Title: mnmG, tRNA uridine 5-carboxymethylaminomethyl modification enzyme MnmG, Bacillus subtilis

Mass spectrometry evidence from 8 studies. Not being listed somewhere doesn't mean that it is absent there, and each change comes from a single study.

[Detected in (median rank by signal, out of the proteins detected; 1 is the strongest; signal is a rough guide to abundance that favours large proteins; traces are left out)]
- pellicle biofilm: #470 of 2500 (1 study)
- cultured cells: #390 of 1700 (6 studies, 72 to 680)
- spores and germinating cells: #940 of 1500 (1 study)

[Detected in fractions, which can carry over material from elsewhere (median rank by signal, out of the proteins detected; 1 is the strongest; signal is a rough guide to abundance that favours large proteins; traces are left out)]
- cultured cells, soluble fraction: #300 of 1700 (1 study)

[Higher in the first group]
- ymcA deletion vs wild type, late exponential phase — Bacillus subtilis 168 cells grown in LB — 1.7x (n=4)

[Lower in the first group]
- transition phase vs late exponential phase, wild type — Bacillus subtilis 168 cells grown in LB — 1.6x (n=4)
- transition phase vs late exponential phase, ymcA deletion — Bacillus subtilis 168 cells grown in LB — 1.6x (n=4)